Peptidase_U32_C domain-containing protein (SAOUHSC_01716), Staphylococcus aureus

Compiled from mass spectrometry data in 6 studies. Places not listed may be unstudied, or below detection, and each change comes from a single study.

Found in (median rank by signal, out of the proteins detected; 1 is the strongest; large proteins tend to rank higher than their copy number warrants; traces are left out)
- cultured cells; #750 of 1500 (5 studies, 700 to 1000)

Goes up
- ciprofloxacin-resistant vs ciprofloxacin-sensitive strain, both in TSB medium, in ciprofloxacin-resistant Staphylococcus aureus (strain NCTC 8325 background) vs ciprofloxacin-sensitive Staphylococcus aureus (strain NCTC 8325 background): 2× (n=3)
- monensin-resistant mutant 3 vs susceptible parent strain, in Staphylococcus aureus USA300 JE2 strains grown in Mueller-Hinton broth: 1.3× (n=2)

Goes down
- A549 cell infection environment vs TSB medium, in ciprofloxacin-resistant Staphylococcus aureus (strain NCTC 8325 background): 2× (n=3)
- 3.13 µM I16 vs DMSO, exponential phase, in Staphylococcus aureus NCTC 8325 cultures in exponential growth phase: 1.5× (n=3)